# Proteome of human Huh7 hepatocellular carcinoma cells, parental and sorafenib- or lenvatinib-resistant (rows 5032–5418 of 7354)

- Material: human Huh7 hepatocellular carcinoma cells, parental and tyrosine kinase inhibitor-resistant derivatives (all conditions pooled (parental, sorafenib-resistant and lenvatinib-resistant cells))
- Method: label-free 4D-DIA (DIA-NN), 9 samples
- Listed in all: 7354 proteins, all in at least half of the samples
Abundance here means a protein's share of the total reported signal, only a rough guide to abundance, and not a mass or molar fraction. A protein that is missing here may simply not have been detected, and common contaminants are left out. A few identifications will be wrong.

Brefeldin A-inhibited guanine nucleotide-exchange protein 2 (ARFGEF2): 21 ppm; ER degradation-enhancing alpha-mannosidase-like protein 2 (EDEM2): 21 ppm; CDKN2A-interacting protein (CDKN2AIP): 21 ppm; ATPase family AAA domain-containing protein 2B (ATAD2B): 21 ppm; Polypeptide N-acetylgalactosaminyltransferase 11 (GALNT11): 21 ppm; Zinc finger MYM-type protein 1 (ZMYM1): 21 ppm; Lysophospholipid acyltransferase LPCAT4 (LPCAT4): 21 ppm; POZ-, AT hook-, and zinc finger-containing protein 1 (PATZ1): 21 ppm; ADP-ribosylation factor-like protein 13B (ARL13B): 21 ppm; Nonsense-mediated mRNA decay factor SMG8 (SMG8): 21 ppm; E3 ubiquitin-protein transferase RMND5A (RMND5A): 21 ppm; Kanadaptin (SLC4A1AP): 21 ppm; Cytochrome P450 2S1 (CYP2S1): 21 ppm; Phosphatidylinositol 4-phosphate 5-kinase type-1 alpha (PIP5K1A): 21 ppm; NHS-like protein 1 (NHSL1): 21 ppm; Retinoic acid receptor RXR-alpha (RXRA): 21 ppm; Vacuolar protein sorting-associated protein 4A (VPS4A): 21 ppm; THUMP domain-containing protein 1 (THUMPD1): 21 ppm; Mitochondrial ubiquitin ligase activator of NFKB 1 (MUL1): 21 ppm; Choline kinase alpha (CHKA): 21 ppm; Nucleoside diphosphate-linked moiety X motif 6 (NUDT6): 21 ppm; Pyroglutamyl-peptidase 1 (PGPEP1): 21 ppm; Mitochondrial outer membrane protein SLC25A46 (SLC25A46): 21 ppm; Mediator of RNA polymerase II transcription subunit 28 (MED28): 21 ppm; Multivesicular body subunit 12A (MVB12A): 21 ppm; Integrator complex subunit 15 (INTS15): 21 ppm; Receptor-type tyrosine-protein phosphatase gamma (PTPRG): 21 ppm; Ectonucleoside triphosphate diphosphohydrolase 2 (ENTPD2): 21 ppm.
Cell adhesion molecule CEACAM5 (CEACAM5): 21 ppm; Biorientation of chromosomes in cell division protein 1 (BOD1): 21 ppm; Forkhead box protein P4 (FOXP4): 21 ppm; Vacuolar protein sorting-associated protein 37A (VPS37A): 21 ppm; ETS-related transcription factor Elf-2 (ELF2): 21 ppm; Tubulointerstitial nephritis antigen-like (TINAGL1): 21 ppm; Galactose-1-phosphate uridylyltransferase (GALT): 21 ppm; Cyclin-A2 (CCNA2): 21 ppm; Phosphoinositide 3-kinase regulatory subunit 4 (PIK3R4): 21 ppm; Phosphorylated adapter RNA export protein (PHAX): 21 ppm; A disintegrin and metalloproteinase with thrombospondin motifs 1 (ADAMTS1): 21 ppm; Trafficking protein particle complex subunit 4 (TRAPPC4): 21 ppm; Proprotein convertase subtilisin/kexin type 6 (PCSK6): 21 ppm; Semaphorin-4C (SEMA4C): 21 ppm; Selenoprotein M (SELENOM): 21 ppm; Protein phosphatase 1A (PPM1A): 21 ppm; Receptor-type tyrosine-protein phosphatase epsilon (PTPRE): 21 ppm; Beta-1,3-galactosyl-O-glycosyl-glycoprotein beta-1,6-N-acetylglucosaminyltransferase 3 (GCNT3): 21 ppm; TNFAIP3-interacting protein 1 (TNIP1): 21 ppm; BRISC complex subunit Abraxas 2 (ABRAXAS2): 21 ppm; Sodium/hydrogen exchanger 6 (SLC9A6): 21 ppm; Dynein axonemal assembly factor 5 (DNAAF5): 21 ppm; Stomatin-like protein 1 (STOML1): 21 ppm; Protein argonaute-2 (AGO2): 21 ppm; Quinone oxidoreductase PIG3 (TP53I3): 21 ppm; Gamma-tubulin complex component 2 (TUBGCP2): 21 ppm; Gamma-enolase (ENO2): 21 ppm; Ribosome biogenesis protein SLX9 homolog (SLX9): 21 ppm.
Arfaptin-2 (ARFIP2): 21 ppm; Kinesin-like protein KIF21A (KIF21A): 21 ppm; Ubiquitin-conjugating enzyme E2 C (UBE2C): 21 ppm; Kinesin-like protein KIF14 (KIF14): 21 ppm; Activating signal cointegrator 1 complex subunit 1 (ASCC1): 20 ppm; Mitochondrial glycine transporter (SLC25A38): 20 ppm; NudC domain-containing protein 2 (NUDCD2): 20 ppm; Protein FAM83B (FAM83B): 20 ppm; Apoptotic protease-activating factor 1 (APAF1): 20 ppm; Tonsoku-like protein (TONSL): 20 ppm; Ribosomal protein S6 kinase beta-2 (RPS6KB2): 20 ppm; Beta-1,4-galactosyltransferase 7 (B4GALT7): 20 ppm; tRNA (uracil-5-)-methyltransferase homolog A (TRMT2A): 20 ppm; GA-binding protein alpha chain (GABPA): 20 ppm; Genetic suppressor element 1 (GSE1): 20 ppm; NudC domain-containing protein 1 (NUDCD1): 20 ppm; Epsin-2 (EPN2): 20 ppm; UPF0547 protein C16orf87 (C16orf87): 20 ppm; Serine/threonine-protein kinase 3 (STK3): 20 ppm; Mitochondrial nucleoid-associated protein 1 (MTNAP1): 20 ppm; FMR1-interacting protein NUFIP1 (NUFIP1): 20 ppm; Importin subunit alpha-3 (KPNA4): 20 ppm; TLC domain-containing protein 3A (TLCD3A): 20 ppm; Spastin (SPAST): 20 ppm; tRNA (adenine(58)-N(1))-methyltransferase catalytic subunit TRMT61A (TRMT61A): 20 ppm; UBX domain-containing protein 6 (UBXN6): 20 ppm; Four and a half LIM domains protein 2 (FHL2): 20 ppm; Gem-associated protein 7 (GEMIN7): 20 ppm.
Neuronal cell adhesion molecule (NRCAM): 20 ppm; Low density lipoprotein receptor adapter protein 1 (LDLRAP1): 20 ppm; PAX-interacting protein 1 (PAXIP1): 20 ppm; Tumor protein p63-regulated gene 1-like protein (TPRG1L): 20 ppm; Tetratricopeptide repeat protein 4 (TTC4): 20 ppm; Probable glutathione peroxidase 8 (GPX8): 20 ppm; Guanine nucleotide-binding protein G(I)/G(S)/G(O) subunit gamma-2 (GNG2): 20 ppm; Fos-related antigen 2 (FOSL2): 20 ppm; Transcription initiation factor IIE subunit beta (GTF2E2): 20 ppm; Centromere protein U (CENPU): 20 ppm; Myc-associated zinc finger protein (MAZ): 20 ppm; Cysteine-rich hydrophobic domain-containing protein 2 (CHIC2): 20 ppm; Armadillo repeat-containing protein 6 (ARMC6): 20 ppm; Zinc finger CCCH-type with G patch domain-containing protein (ZGPAT): 20 ppm; Cyclin-dependent kinase 2 (CDK2): 20 ppm; Uridine-cytidine kinase 2 (UCK2): 20 ppm; Spliceosome-associated protein CWC27 homolog (CWC27): 20 ppm; SWI/SNF-related matrix-associated actin-dependent regulator of chromatin subfamily A member 2 (SMARCA2): 20 ppm; Nuclear receptor coactivator 6 (NCOA6): 20 ppm; Protein C1orf43 (C1orf43): 20 ppm; Terminal uridylyltransferase 7 (TUT7): 20 ppm; Rho GTPase-activating protein 29 (ARHGAP29): 20 ppm; E3 ubiquitin-protein ligase RNF31 (RNF31): 20 ppm; Enolase-phosphatase E1 (ENOPH1): 20 ppm; Pseudouridylate synthase RPUSD4, mitochondrial (RPUSD4): 20 ppm; Protocadherin beta-8 (PCDHB8): 20 ppm; Krueppel-like factor 3 (KLF3): 20 ppm; ATP-dependent DNA helicase Q5 (RECQL5): 20 ppm.
Protein MON2 homolog (MON2): 20 ppm; Folliculin (FLCN): 20 ppm; Zinc finger and BTB domain-containing protein 20 (ZBTB20): 20 ppm; RNA/RNP complex-1-interacting phosphatase (DUSP11): 20 ppm; Lipoyl amidotransferase LIPT1, mitochondrial (LIPT1): 20 ppm; Serine/threonine-protein phosphatase 2A 56 kDa regulatory subunit epsilon isoform (PPP2R5E): 20 ppm; Small ribosomal subunit protein bS16m (MRPS16): 20 ppm; Breast cancer anti-estrogen resistance protein 1 (BCAR1): 20 ppm; Zinc finger protein 460 (ZNF460): 20 ppm; N-alpha-acetyltransferase 20 (NAA20): 20 ppm; Ectonucleoside triphosphate diphosphohydrolase 4 (ENTPD4): 20 ppm; Beta-adrenergic receptor kinase 1 (GRK2): 20 ppm; Trafficking kinesin-binding protein 1 (TRAK1): 20 ppm; Abnormal spindle-like microcephaly-associated protein (ASPM): 20 ppm; Two pore channel protein 2 (TPCN2): 20 ppm; Syntaxin-binding protein 6 (STXBP6): 20 ppm; Mitochondrial import inner membrane translocase subunit Tim17-A (TIMM17A): 20 ppm; Major prion protein (PRNP): 20 ppm; Ubiquitin-associated protein 1 (UBAP1): 20 ppm; Phosphatidylinositol-glycan-specific phospholipase D (GPLD1): 20 ppm; CLK4-associating serine/arginine rich protein (CLASRP): 20 ppm; Transient receptor potential cation channel subfamily V member 2 (TRPV2): 20 ppm; Desmocollin-2 (DSC2): 20 ppm; Ganglioside-induced differentiation-associated protein 2 (GDAP2): 20 ppm; STEAP1 protein (STEAP1): 20 ppm; Protein FAM32A (FAM32A): 20 ppm; Membrane-associated guanylate kinase, WW and PDZ domain-containing protein 1 (MAGI1): 20 ppm; E3 ubiquitin-protein ligase ARIH1 (ARIH1): 20 ppm.
AT-rich interactive domain-containing protein 5B (ARID5B): 20 ppm; RNA polymerase II elongation factor ELL (ELL): 20 ppm; Adenine nucleotide translocase lysine N-methyltransferase (ANTKMT): 20 ppm; E3 ubiquitin-protein ligase TRIM21 (TRIM21): 20 ppm; Glutathione hydrolase 7 (GGT7): 20 ppm; Syntaxin-11 (STX11): 20 ppm; Platelet-derived growth factor receptor alpha (PDGFRA): 20 ppm; Ubiquitin-conjugating enzyme E2 Z (UBE2Z): 20 ppm; SH2/SH3 adapter protein NCK1 (NCK1): 20 ppm; F-box/LRR-repeat protein 20 (FBXL20): 20 ppm; Mucolipin-1 (MCOLN1): 20 ppm; Mitogen-activated protein kinase 3 (MAPK3): 20 ppm; Leucine-rich repeat and calponin homology domain-containing protein 1 (LRCH1): 20 ppm; Surfeit locus protein 2 (SURF2): 20 ppm; Ubiquitin-like modifier-activating enzyme ATG7 (ATG7): 20 ppm; TBC1 domain family member 13 (TBC1D13): 20 ppm; MMS19 nucleotide excision repair protein homolog (MMS19): 20 ppm; Interferon alpha/beta receptor 2 (IFNAR2): 20 ppm; Tumor necrosis factor receptor superfamily member 10D (TNFRSF10D): 20 ppm; Cytochrome c oxidase assembly protein COX18, mitochondrial (COX18): 20 ppm; Protein angel homolog 2 (ANGEL2): 20 ppm; Mitochondrial coenzyme A diphosphatase NUDT8 (NUDT8): 20 ppm; Pachytene checkpoint protein 2 homolog (TRIP13): 20 ppm; Ski-like protein (SKIL): 20 ppm; E3 ubiquitin-protein ligase RNF213 (RNF213): 20 ppm; Microspherule protein 1 (MCRS1): 20 ppm; DNA topoisomerase 2-binding protein 1 (TOPBP1): 20 ppm; Protein Hook homolog 3 (HOOK3): 20 ppm.
Iron-responsive element-binding protein 2 (IREB2): 20 ppm; Zinc finger protein 574 (ZNF574): 19 ppm; Histone-lysine N-methyltransferase 2B (KMT2B): 19 ppm; Spermatogenesis-associated serine-rich protein 2 (SPATS2): 19 ppm; Probable ATP-dependent RNA helicase DHX34 (DHX34): 19 ppm; Xaa-Arg dipeptidase (PM20D2): 19 ppm; KAT8 regulatory NSL complex subunit 1 (KANSL1): 19 ppm; Rho-related GTP-binding protein RhoE (RND3): 19 ppm; Mth938 domain-containing protein (AAMDC): 19 ppm; Protein Jade-3 (JADE3): 19 ppm; HMG domain-containing protein 4 (HMGXB4): 19 ppm; Lysine-specific demethylase 4B (KDM4B): 19 ppm; Ubiquitin carboxyl-terminal hydrolase 20 (USP20): 19 ppm; Beta-arrestin-1 (ARRB1): 19 ppm; Sorting nexin-14 (SNX14): 19 ppm; Calcineurin-binding protein cabin-1 (CABIN1): 19 ppm; Tetratricopeptide repeat protein 38 (TTC38): 19 ppm; Oxidized low-density lipoprotein receptor 1 (OLR1): 19 ppm; Sodium/hydrogen exchanger 8 (SLC9A8): 19 ppm; Transmembrane protein 9B (TMEM9B): 19 ppm; Cell division cycle-associated protein 3 (CDCA3): 19 ppm; SR-related and CTD-associated factor 8 (SCAF8): 19 ppm; Laminin subunit alpha-3 (LAMA3): 19 ppm; Peptide chain release factor 1-like, mitochondrial (MTRF1L): 19 ppm; Mediator of RNA polymerase II transcription subunit 6 (MED6): 19 ppm; Lysophosphatidic acid phosphatase type 6 (ACP6): 19 ppm; Serine protease FAM111B (FAM111B): 19 ppm; Vacuolar protein sorting-associated protein 52 homolog (VPS52): 19 ppm.
Nucleoside diphosphate kinase, mitochondrial (NME4): 19 ppm; NEDD4 family-interacting protein 2 (NDFIP2): 19 ppm; TAF5-like RNA polymerase II p300/CBP-associated factor-associated factor 65 kDa subunit 5L (TAF5L): 19 ppm; Centrosomal protein of 131 kDa (CEP131): 19 ppm; Chromobox protein homolog 2 (CBX2): 19 ppm; Transient receptor potential cation channel subfamily M member 4 (TRPM4): 19 ppm; COMM domain-containing protein 3 (COMMD3): 19 ppm; Sushi domain-containing protein 2 (SUSD2): 19 ppm; Prostaglandin reductase 2 (PTGR2): 19 ppm; Gem-associated protein 8 (GEMIN8): 19 ppm; Fatty-acid amide hydrolase 1 (FAAH): 19 ppm; BAG family molecular chaperone regulator 5 (BAG5): 19 ppm; Protocadherin-9 (PCDH9): 19 ppm; Reelin (RELN): 19 ppm; F-box/LRR-repeat protein 4 (FBXL4): 19 ppm; Phosphorylase b kinase regulatory subunit beta (PHKB): 19 ppm; Mitochondrial assembly of ribosomal large subunit protein 1 (MALSU1): 19 ppm; Myotrophin (MTPN): 19 ppm; Epimerase family protein SDR39U1 (SDR39U1): 19 ppm; Transcriptional adapter 3 (TADA3): 19 ppm; Chromosome transmission fidelity protein 18 homolog (CHTF18): 19 ppm; Transmembrane protein 263 (TMEM263): 19 ppm; Rab proteins geranylgeranyltransferase component A 2 (CHML): 19 ppm; Alpha-ketoglutarate-dependent dioxygenase FTO (FTO): 19 ppm; N-acyl-phosphatidylethanolamine-hydrolyzing phospholipase D (NAPEPLD): 19 ppm; Carbonic anhydrase 4 (CA4): 19 ppm; Sortilin (SORT1): 19 ppm; Immunoglobulin lambda-like polypeptide 5 (IGLL5/IGLC1/IGLC2/…): 19 ppm.
COP9 signalosome complex subunit 7a (COPS7A): 19 ppm; Integrator complex subunit 2 (INTS2): 19 ppm; DNA polymerase epsilon subunit 4 (POLE4): 19 ppm; Cotranscriptional regulator ARB2A (ARB2A): 19 ppm; Phosphoinositide 3-kinase adapter protein 1 (PIK3AP1): 19 ppm; Beta-mannosidase (MANBA): 19 ppm; Phosphatidylserine synthase 2 (PTDSS2): 19 ppm; Aftiphilin (AFTPH): 19 ppm; 5-oxoprolinase (OPLAH): 19 ppm; Serine/threonine-protein kinase Nek9 (NEK9): 19 ppm; Serine protease hepsin (HPN): 19 ppm; Plasma serine protease inhibitor (SERPINA5): 19 ppm; Rho guanine nucleotide exchange factor 10-like protein (ARHGEF10L): 19 ppm; Little elongation complex subunit 1 (ICE1): 19 ppm; Ninjurin-1 (NINJ1): 19 ppm; Histone-lysine N-methyltransferase KMT5B (KMT5B): 19 ppm; Ankyrin repeat domain-containing protein 46 (ANKRD46): 19 ppm; Peroxisomal carnitine O-octanoyltransferase (CROT): 19 ppm; DCN1-like protein 5 (DCUN1D5): 19 ppm; Protein cereblon (CRBN): 19 ppm; Pyrroline-5-carboxylate reductase 3 (PYCR3): 19 ppm; CD302 antigen (CD302): 19 ppm; Optineurin (OPTN): 19 ppm; Serine-protein kinase ATM (ATM): 19 ppm; SRSF protein kinase 1 (SRPK1): 19 ppm; ER degradation-enhancing alpha-mannosidase-like protein 1 (EDEM1): 19 ppm; Splicing factor ESS-2 homolog (ESS2): 19 ppm; TCF3 fusion partner (TFPT): 19 ppm.
Bridge-like lipid transfer protein family member 2 (BLTP2): 19 ppm; ARF GTPase-activating protein GIT2 (GIT2): 19 ppm; TBC1 domain family member 17 (TBC1D17): 19 ppm; Striatin-4 (STRN4): 19 ppm; Protein Churchill (CHURC1): 19 ppm; Syntaxin-binding protein 5 (STXBP5): 19 ppm; Adenylyl cyclase-associated protein 2 (CAP2): 19 ppm; PHD finger protein 20-like protein 1 (PHF20L1): 19 ppm; Synaptogyrin-1 (SYNGR1): 19 ppm; Exportin-T (XPOT): 19 ppm; Serine/threonine-protein kinase TAO3 (TAOK3): 19 ppm; DENN domain-containing protein 10 (DENND10): 19 ppm; MICAL-like protein 1 (MICALL1): 19 ppm; DNA-directed RNA polymerase III subunit RPC5 (POLR3E): 19 ppm; Maternal embryonic leucine zipper kinase (MELK): 19 ppm; Nesprin-1 (SYNE1): 19 ppm; Zinc finger protein 318 (ZNF318): 19 ppm; Complement C1q tumor necrosis factor-related protein 3 (C1QTNF3): 19 ppm; Interferon regulatory factor 2-binding protein 1 (IRF2BP1): 19 ppm; Sulfite oxidase, mitochondrial (SUOX): 19 ppm; Anaphase-promoting complex subunit 16 (ANAPC16): 19 ppm; Pre-rRNA-processing protein TSR2 homolog (TSR2): 19 ppm; Polycomb complex protein BMI-1 (BMI1): 19 ppm; DNA-directed RNA polymerase III subunit RPC4 (POLR3D): 19 ppm; Proline-rich protein 12 (PRR12): 19 ppm; 60S ribosomal export protein NMD3 (NMD3): 19 ppm; DDB1- and CUL4-associated factor 1 (DCAF1): 19 ppm; AN1-type zinc finger protein 5 (ZFAND5): 19 ppm.
Copine-8 (CPNE8): 19 ppm; Transcription termination factor 1 (TTF1): 19 ppm; Delta-aminolevulinic acid dehydratase (ALAD): 19 ppm; Cytochrome c oxidase assembly factor 5 (COA5): 18 ppm; CKLF-like MARVEL transmembrane domain-containing protein 6 (CMTM6): 18 ppm; Eukaryotic translation initiation factor 4E type 2 (EIF4E2): 18 ppm; Transcriptional enhancer factor TEF-1 (TEAD1): 18 ppm; Histone-lysine N-methyltransferase 2A (KMT2A): 18 ppm; Phosphatidylinositol 3-kinase catalytic subunit type 3 (PIK3C3): 18 ppm; Numb-like protein (NUMBL): 18 ppm; HCLS1-binding protein 3 (HS1BP3): 18 ppm; Unconventional myosin-Vb (MYO5B): 18 ppm; RNA-binding protein 45 (RBM45): 18 ppm; Transmembrane protein 161B (TMEM161B): 18 ppm; Serine/threonine-protein kinase RIO2 (RIOK2): 18 ppm; Proprotein convertase subtilisin/kexin type 9 (PCSK9): 18 ppm; DnaJ homolog subfamily C member 21 (DNAJC21): 18 ppm; Protein cordon-bleu (COBL): 18 ppm; N-lysine methyltransferase SMYD2 (SMYD2): 18 ppm; 5'-nucleotidase domain-containing protein 1 (NT5DC1): 18 ppm; Signal-induced proliferation-associated protein 1 (SIPA1): 18 ppm; Inositol polyphosphate 5-phosphatase K (INPP5K): 18 ppm; Coiled-coil and C2 domain-containing protein 1B (CC2D1B): 18 ppm; CWF19-like protein 2 (CWF19L2): 18 ppm; Integrin beta-4 (ITGB4): 18 ppm; Excitatory amino acid transporter 1 (SLC1A3): 18 ppm; RING finger protein 145 (RNF145): 18 ppm; General transcription factor IIE subunit 1 (GTF2E1): 18 ppm.
GPI alpha-1,2-mannosyltransferase 3 (PIGB): 18 ppm; Mothers against decapentaplegic homolog 5 (SMAD5): 18 ppm; Homeobox protein TGIF1 (TGIF1): 18 ppm; Lipopolysaccharide-responsive and beige-like anchor protein (LRBA): 18 ppm; CMP-sialic acid transporter (SLC35A1): 18 ppm; Synaptosomal-associated protein 47 (SNAP47): 18 ppm; Bromodomain-containing protein 7 (BRD7): 18 ppm; TERF1-interacting nuclear factor 2 (TINF2): 18 ppm; Rho GTPase-activating protein 21 (ARHGAP21): 18 ppm; Vacuolar-sorting protein SNF8 (SNF8): 18 ppm; Synergin gamma (SYNRG): 18 ppm; Acetoacetyl-CoA synthetase (AACS): 18 ppm; mRNA-decapping enzyme 1A (DCP1A): 18 ppm; Cyclin-C (CCNC): 18 ppm; Mitotic-spindle organizing protein 2B (MZT2B/MZT2A): 18 ppm; Ubiquitin-conjugating enzyme E2 Q1 (UBE2Q1): 18 ppm; Zinc finger protein 280C (ZNF280C): 18 ppm; Zinc finger protein 516 (ZNF516): 18 ppm; E3 ubiquitin-protein ligase NRDP1 (RNF41): 18 ppm; Contactin-1 (CNTN1): 18 ppm; AN1-type zinc finger protein 6 (ZFAND6): 18 ppm; Inactive tyrosine-protein kinase PEAK1 (PEAK1): 18 ppm; Ubiquitin-conjugating enzyme E2 variant 3 (UEVLD): 18 ppm; Histone-lysine N-methyltransferase 2C (KMT2C): 18 ppm; Beta-1,3-galactosyl-O-glycosyl-glycoprotein beta-1,6-N-acetylglucosaminyltransferase (GCNT1): 18 ppm; Small kinetochore-associated protein (KNSTRN): 18 ppm; SLIT-ROBO Rho GTPase-activating protein 1 (SRGAP1): 18 ppm; C-Maf-inducing protein (CMIP): 18 ppm.
Zinc finger protein OZF (ZNF146): 18 ppm; Cyclin-dependent kinase 8 (CDK8): 18 ppm; Adenylate cyclase type 6 (ADCY6): 18 ppm; Sterol regulatory element-binding protein 1 (SREBF1): 18 ppm; Sperm-associated antigen 1 (SPAG1): 18 ppm; 3'-5' RNA helicase YTHDC2 (YTHDC2): 18 ppm; Vacuolar protein sorting-associated protein 41 homolog (VPS41): 18 ppm; Cytoplasmic polyadenylation element-binding protein 4 (CPEB4): 18 ppm; Zinc finger protein 724 (ZNF724): 18 ppm; Deoxynucleoside triphosphate triphosphohydrolase SAMHD1 (SAMHD1): 18 ppm; Trimethyllysine dioxygenase, mitochondrial (TMLHE): 18 ppm; Coiled-coil domain-containing protein 50 (CCDC50): 18 ppm; Protein CEBPZOS (CEBPZOS): 18 ppm; Sodium-dependent neutral amino acid transporter B(0)AT1 (SLC6A19): 18 ppm; Histone acetyltransferase KAT5 (KAT5): 18 ppm; Ubiquitin-like domain-containing CTD phosphatase 1 (UBLCP1): 18 ppm; Ubiquitin carboxyl-terminal hydrolase 33 (USP33): 18 ppm; E3 ubiquitin-protein ligase RNF167 (RNF167): 18 ppm; Poly(rC)-binding protein 4 (PCBP4): 18 ppm; tRNA-dihydrouridine(20) synthase [NAD(P)+]-like (DUS2): 18 ppm; Retrotransposon Gag-like protein 8C (RTL8C): 18 ppm; Neuronal calcium sensor 1 (NCS1): 18 ppm; Protein-tyrosine sulfotransferase 2 (TPST2): 18 ppm; Zinc finger and BTB domain-containing protein 1 (ZBTB1): 18 ppm; ATPase family AAA domain-containing protein 5 (ATAD5): 18 ppm; DGAT1/2-independent enzyme synthesizing storage lipids (TMEM68): 18 ppm; A-kinase anchor protein 10, mitochondrial (AKAP10): 18 ppm; Protein NEDD1 (NEDD1): 18 ppm.
WAS protein family homolog 6 (WASH6P): 18 ppm; Palmitoyltransferase ZDHHC7 (ZDHHC7): 18 ppm; Serine/threonine-protein phosphatase 4 regulatory subunit 1 (PPP4R1): 18 ppm; Beta-1,4 N-acetylgalactosaminyltransferase 1 (B4GALNT1): 18 ppm; Death-associated protein kinase 3 (DAPK3): 18 ppm; Protein BANP (BANP): 18 ppm; High affinity cAMP-specific and IBMX-insensitive 3',5'-cyclic phosphodiesterase 8A (PDE8A): 18 ppm; GATA zinc finger domain-containing protein 1 (GATAD1): 18 ppm; SLIT-ROBO Rho GTPase-activating protein 2 (SRGAP2): 18 ppm; Bone morphogenetic protein receptor type-1A (BMPR1A): 18 ppm; Matrix remodeling-associated protein 8 (MXRA8): 18 ppm; Speckle-type POZ protein (SPOP): 18 ppm; Prostaglandin reductase 3 (PTGR3): 18 ppm; Inhibitor of growth protein 1 (ING1): 18 ppm; Ubiquitin carboxyl-terminal hydrolase 8 (USP8): 18 ppm; Aryl hydrocarbon receptor (AHR): 18 ppm; AP-1 complex-associated regulatory protein (AP1AR): 18 ppm; Phosducin-like protein 3 (PDCL3): 18 ppm; Vacuolar protein sorting-associated protein 51 homolog (VPS51): 18 ppm; Tyrosine-protein phosphatase non-receptor type 6 (PTPN6): 18 ppm; Cyclin-dependent kinase 4 (CDK4): 18 ppm; Large neutral amino acids transporter small subunit 4 (SLC43A2): 18 ppm; Dual oxidase 2 (DUOX2): 18 ppm.